Sucrose

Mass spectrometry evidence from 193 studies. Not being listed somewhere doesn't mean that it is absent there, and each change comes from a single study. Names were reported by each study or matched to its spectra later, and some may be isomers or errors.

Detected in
blood plasma (Homo sapiens) — 20 studies
blood serum (Mus musculus) — 14 studies
liver (Mus musculus) — 11 studies
blood serum (Homo sapiens) — 9 studies
urine (Homo sapiens) — 8 studies
blood plasma (Mus musculus) — 6 studies
feces (Homo sapiens) — 5 studies
cultured cells (Synechococcus elongatus) — 5 studies
cecal contents (Mus musculus) — 4 studies
cerebrospinal fluid (Homo sapiens) — 3 studies
leaf (Lactuca sativa) — 3 studies
kidney (Mus musculus) — 3 studies
heart (Mus musculus) — 3 studies
shoot (Arabidopsis thaliana) — 2 studies
leaf (Arabidopsis thaliana) — 2 studies
root (Arabidopsis thaliana) — 2 studies
skeletal muscle (Bos taurus) — 2 studies
whole body (Drosophila melanogaster) — 2 studies
head (Drosophila melanogaster) — 2 studies
cultured cells (Escherichia coli) — 2 studies
saliva (Homo sapiens) — 2 studies
liver (Homo sapiens) — 2 studies
embryo (Hordeum vulgare) — 2 studies
lung (Mus musculus) — 2 studies
feces (Mus musculus) — 2 studies
leaf (Zea mays) — 2 studies
cultured cells (Acinetobacter johnsonii) — 1 study
cultured cells (Acinetobacter radioresistens) — 1 study
eggs (Aedes albopictus) — 1 study
edible part (Allium cepa) — 1 study
edible part (Allium sativum) — 1 study
bulb (Allium sativum) — 1 study
mature leaf (Amaranthus caudatus) — 1 study
root (Amaranthus caudatus) — 1 study
young leaf (Amaranthus caudatus) — 1 study
seedling (Arabidopsis thaliana) — 1 study
seedling shoots (Arabidopsis thaliana) — 1 study
inflorescence (Arabidopsis thaliana) — 1 study
cultured cells (Auxenochlorella protothecoides) — 1 study
edible part (Beta vulgaris) — 1 study
blood serum (Bos indicus) — 1 study
blood plasma (Bos taurus) — 1 study
uterine fluid (Bos taurus) — 1 study
hypocotyl explant (Brassica napus) — 1 study
root (Brassica napus with Plasmodiophora brassicae) — 1 study
leaf (Brassica nigra) — 1 study
cultured cells (Candida albicans) — 1 study
edible part (Capsicum annuum) — 1 study
edible part (Cicer arietinum) — 1 study
embryo (Danio rerio) — 1 study
brain (Danio rerio) — 1 study
eye (Danio rerio) — 1 study
fin (Danio rerio) — 1 study
heart (Danio rerio) — 1 study
intestine (Danio rerio) — 1 study
liver (Danio rerio) — 1 study
muscle (Danio rerio) — 1 study
blood serum (Danio rerio) — 1 study
edible part (Daucus carota) — 1 study
whole body (Drosophila pseudoobscura) — 1 study
whole body (Drosophila sechellia) — 1 study
whole body (Drosophila simulans) — 1 study
cultured cells (Eggerthella lenta) — 1 study
feces (Felis catus) — 1 study
edible part (Fragaria x ananassa) — 1 study
fruit (Fragaria x ananassa) — 1 study
cultured cells (Fusobacterium nucleatum) — 1 study
edible part (Glycine max) — 1 study
cultured cells (Haemophilus influenzae) — 1 study
melanoma cells (Homo sapiens) — 1 study
pancreatic cyst fluid (Homo sapiens) — 1 study
blood serum (Homo sapiens with Plasmodium falciparum) — 1 study
intestinal lumen (Homo sapiens) — 1 study
stool (Homo sapiens) — 1 study
hPSC-derived Schwann cells (Homo sapiens) — 1 study
cerebellum (Homo sapiens) — 1 study
inferior temporal gyrus (Homo sapiens) — 1 study
rectal tumor (Homo sapiens) — 1 study
glioblastoma cells (Homo sapiens) — 1 study
U2OS cells (Homo sapiens) — 1 study
HEK293 cells (Homo sapiens) — 1 study
CAR-T cells (Homo sapiens) — 1 study
HEK293T cells (Homo sapiens) — 1 study
shoot (Hordeum vulgare) — 1 study
edible part (Lactuca sativa) — 1 study
seed (Lens culinaris) — 1 study
edible part (Malus domestica) — 1 study
fruit (Malus domestica) — 1 study
pupa (Megachile rotundata) — 1 study
juvenile (Metacarcinus magister) — 1 study
blood plasma (Mirounga angustirostris) — 1 study
bone marrow (Mus musculus) — 1 study
placenta (Mus musculus) — 1 study
cecal contents (Mus musculus with Clostridioides difficile) — 1 study
blood serum (Mus musculus with Pseudomonas aeruginosa) — 1 study
kidney cortex (Mus musculus) — 1 study
cecal contents (Mus musculus with Clostridium sporogenes) — 1 study
feces (Mus musculus with Clostridium sporogenes) — 1 study
urine (Mus musculus) — 1 study
cecal contents (Mus musculus with Bacteroides thetaiotaomicron with Clostridium sporogenes with Escherichia coli) — 1 study
cecal contents (Mus musculus with Bacteroides thetaiotaomicron with Clostridium sporogenes with Escherichia coli with Clostridioides difficile) — 1 study
cecum (Mus musculus with Escherichia coli) — 1 study
cecum (Mus musculus) — 1 study
heart ventricle (Mus musculus) — 1 study
skeletal muscle (Mus musculus) — 1 study
subcutaneous adipose tissue (Mus musculus) — 1 study
lung airways (Mus musculus) — 1 study
cecal contents (Mus musculus with Eggerthella lenta) — 1 study
large intestine contents (Mus musculus) — 1 study
large intestine contents (Mus musculus with Eggerthella lenta) — 1 study
small intestine contents (Mus musculus) — 1 study
small intestine contents (Mus musculus with Eggerthella lenta) — 1 study
colon contents (Mus musculus) — 1 study
colon mucosa (Mus musculus) — 1 study
extensor digitorum longus muscle (Mus musculus) — 1 study
soleus muscle (Mus musculus) — 1 study
gastrocnemius muscle (Mus musculus) — 1 study
brain (Mus musculus) — 1 study
edible part (Musa acuminata) — 1 study
cultured cells (Nitzschia lecointei) — 1 study
leaf (Oryza sativa) — 1 study
caryopsis (Oryza sativa) — 1 study
grain (Oryza sativa) — 1 study
whole plant (Oryza sativa) — 1 study
rumen fluid (Ovis aries) — 1 study
leaf (Panicum maximum) — 1 study
edible part (Phaseolus vulgaris) — 1 study
fruit (Phoenix dactylifera) — 1 study
leaf (Populus tremula x Populus tremuloides) — 1 study
cultured cells (Prochlorococcus marinus) — 1 study
cultured cells (Prochlorococcus marinus with Prochlorococcus phage P-SSP7) — 1 study
edible part (Prunus persica) — 1 study
edible part (Pyrus communis) — 1 study
acorn (Quercus ilex) — 1 study
leaf (Quercus ilex) — 1 study
root (Quercus ilex) — 1 study
duodenum (Rattus norvegicus) — 1 study
ileum (Rattus norvegicus) — 1 study
amniotic fluid (Rattus norvegicus) — 1 study
heart (Rattus norvegicus) — 1 study
liver (Rattus norvegicus) — 1 study
blood serum (Rattus norvegicus) — 1 study
right ventricle (Rattus norvegicus) — 1 study
esophageal epithelium (Rattus norvegicus) — 1 study
urine (Rattus norvegicus) — 1 study
cerebral cortex (Rattus norvegicus) — 1 study
cultured cells (Saccharomyces cerevisiae) — 1 study
cultured cells (Salmonella enterica) — 1 study
cultured cells (Sinorhizobium meliloti) — 1 study
ovary (Solanum lycopersicum) — 1 study
seed (Solanum lycopersicum with Solanum pimpinellifolium) — 1 study
edible part (Spinacia oleracea) — 1 study
cultured cells (Streptococcus gordonii) — 1 study
cultured cells (Streptococcus mutans) — 1 study
cultured cells (Streptococcus oralis) — 1 study
feces (Sus scrofa) — 1 study
feces (Sus scrofa with Escherichia coli) — 1 study
cultured cells (Synechococcus sp. PCC 7002) — 1 study
blood plasma (Tamiasciurus hudsonicus) — 1 study
root (Thesium chinense) — 1 study
haustorium (Thesium chinense) — 1 study
cultured cells (Trypanosoma brucei brucei) — 1 study
seed (Vigna unguiculata) — 1 study
shoot (Zea mays) — 1 study
edible part (Zea mays) — 1 study
kernel (Zea mays) — 1 study
open ocean surface seawater (microbial community) — 1 study
feces (microbial community with Canis lupus familiaris) — 1 study
feces (microbial community with Homo sapiens) — 1 study
cultured cells (microbial community) — 1 study
surface seawater (microbial community) — 1 study
seawater (microbial community) — 1 study
oceanic water column (microbial community) — 1 study

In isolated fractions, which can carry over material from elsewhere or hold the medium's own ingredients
skeletal muscle, mitochondrial matrix (Mus musculus) — 2 studies
skeletal muscle, extramitochondrial buffer (Mus musculus) — 2 studies
cultured cells, culture medium (Acinetobacter johnsonii) — 1 study
cultured cells, culture medium (Acinetobacter radioresistens) — 1 study
egg, polar extract (Apis mellifera) — 1 study
leaf, apoplastic fluid (Arabidopsis thaliana) — 1 study
cultured cells, culture medium (Eggerthella lenta) — 1 study
cultured cells, culture medium (Escherichia coli) — 1 study
skeletal muscle, mitochondria (Mus musculus) — 1 study
surface seawater, particulate matter (microbial community) — 1 study

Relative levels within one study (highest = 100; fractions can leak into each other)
Quercus ilex: acorn 100, root 71, leaf 12
Mus musculus: medulla 100, hippocampus 98, basal ganglia 94, pons 90, down to cerebellum 31

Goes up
STZ plus high-fat diet (STAM) vs control at 7 weeks of age — serum of male C57BL/6 STAM-model mice at 7 weeks of age — 2.5× (n=5)
vancomycin vs placebo, both on high-fat diet — cecal contents of 129S1/SvImJ mice — 4.4× (n=4)
vancomycin vs placebo, both on high-fat diet — cecal contents of 129S6/SvEvTac mice — 1.7× (n=4)
vancomycin vs placebo, both on high-fat diet — cecal contents of C57BL/6J mice — 3.1× (n=4)
wild-type C. difficile R20291 infection vs uninfected — cecal contents of gnotobiotic Swiss Webster mice colonized with B. thetaiotaomicron, C. sporogenes and E. coli — 5.6× (n=4)
amoxicillin vs vehicle — luminal contents of the cecum of C57BL/6 mice — 3.1× (n=6)
amoxicillin vs vehicle — luminal contents of the colon of C57BL/6 mice — 7.4× (n=5)
pSymB deletion vs wild type — intracellular metabolites of Sinorhizobium meliloti Rm2011 cells grown in M9 minimal medium with sucrose — 6.6× (n=5)
1% CO2 vs ambient CO2 — Synechococcus elongatus PCC 11802 cells grown in shake flasks — 4.5× (n=3)
5% D-tagatose vs no D-tagatose, both with 0.2% glucose — Streptococcus gordonii DL1 cells grown in chemically defined medium with 0.2% glucose — 2.2× (n=4)
clindamycin with placebo (days 26-28) vs baseline — feces of healthy adult domestic shorthair cats — 32× (n=8)
clindamycin with synbiotic (days 26-28) vs baseline — feces of healthy adult domestic shorthair cats — 15× (n=8)
clindamycin with placebo (end of 21-day treatment) vs baseline — feces of healthy adult domestic shorthair research cats — 30× (n=4)
clindamycin with synbiotic (end of 21-day treatment) vs baseline — feces of healthy adult domestic shorthair research cats — 6× (n=7)
glial Ak1 knockdown vs control — heads of adult Drosophila melanogaster — 3× (n=3)
drought for 14 days vs well-watered, wild type — rosette leaves of 3-week-old Arabidopsis thaliana Col-0 (DR5 line) plants — 1.7× (n=5)
drought for 14 days vs well-watered, hda6 mutant — rosette leaves of 3-week-old Arabidopsis thaliana Col-0 (DR5 line) plants — 2× (n=4)
2.0% PEG6000 vs no PEG6000 in wild type — leaves of in vitro cultured hybrid aspen T89 shoots — 1.6× (n=5)
2.0% PEG6000 vs no PEG6000 in AtGolS2 line 14 — leaves of in vitro cultured hybrid aspen T89 shoots — 1.6× (n=5)
high-fat chow vs control chow — liver of adult male C57BL/6N mice — 9.1× (n=7)
18:00 vs 06:00 sampling time — particulate microbial community from surface seawater (15 m) of the North Pacific Subtropical Gyre — 2.5× (n=21)
red-eye pupae vs prepupae — whole pupae of the alfalfa leafcutting bee Megachile rotundata — 3.7× (n=20)
melanized pupae vs red-eye pupae — whole pupae of the alfalfa leafcutting bee Megachile rotundata — 2.9× (n=20)
germinated 24 h (30 °C, 6 h light, 110% water) vs soaked 5 h — seeds of cowpea (Vigna unguiculata) — 2.9× (n=3)
35 °C vs 25 °C germination, both dark and 80% water — seeds of cowpea (Vigna unguiculata) — 2.2× (n=3)
early imbibition at 25°C (12 h) vs dry seeds — seeds of Lens culinaris cv. Anicia — 3.5× (n=3)
early imbibition at 30°C (8 h) vs dry seeds — seeds of Lens culinaris cv. Anicia — 3.5× (n=3)
nitrogen deficiency vs nitrogen sufficient, both well watered — shoots of Arabidopsis thaliana accession Col-0 — 1.7× (n=6)
2 weeks before death vs more than 12 weeks before death — urine of patients with lung cancer — 2.3× (n=18)
zinc sulfate (300 µmol/L, 1 week) vs untreated — young leaves of hydroponically grown Amaranthus caudatus plants — 6.2× (n=3)

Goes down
obesity without neuropathy vs lean controls — blood plasma of obese adults vs blood plasma of lean adults without neuropathy — 1.9× (n=43)
4 h fast vs fed, wild type — serum of 15-month-old male mice — 2.1× (n=6)
16 h fast vs fed, SIRT1 overexpression — serum of 15-month-old male mice — 2.2× (n=7)
fldC mutant vs wild-type Clostridium sporogenes colonization — serum of germ-free Swiss Webster mice mono-colonized with Clostridium sporogenes — 1.8× (n=5)
offspring high-fat diet vs control diet, mothers on control diet — serum of adult male C57BL/6J mice — 4.7× (n=7)
30 h after C. difficile challenge vs before challenge — cecal content of cefoperazone-treated adult C57BL/6 mice — 8.5× (n=7)
OgdA/SsaD succinate-producing strain vs wild type — Synechococcus elongatus PCC 11801 cells grown at 1% CO2 — 1.6× (n=3)
high-dose P-SSP7 infection vs no virus, 24 h — non-axenic Prochlorococcus MED4 cultures with associated heterotrophic bacteria — 9.3× (n=3)
high-dose P-SSP7 infection vs no virus, 36 h — non-axenic Prochlorococcus MED4 cultures with associated heterotrophic bacteria — 250× (n=3)
day 6 vs day -1 in sham-dosed controls — feces of weaned piglets — 4.4× (n=4)
week 4 vs week 1 after diagnosis — stool of people with primary Clostridioides difficile infection — 3.8× (n=36)

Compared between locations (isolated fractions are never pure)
leaf vs acorn — Quercus ilex — 6.1× lower (n=3)
root vs leaf — Quercus ilex — 5× higher (n=3)
6 cm vs 2 cm root segment in sweet2 mutant — roots of Arabidopsis thaliana sweet2 mutant grown on ArtSoil for 3 weeks — 5.9× higher (n=4)
175 m vs deep chlorophyll maximum — suspended particulate matter from the North Pacific Subtropical Gyre collected on 0.2 um filters — 36× lower (n=33)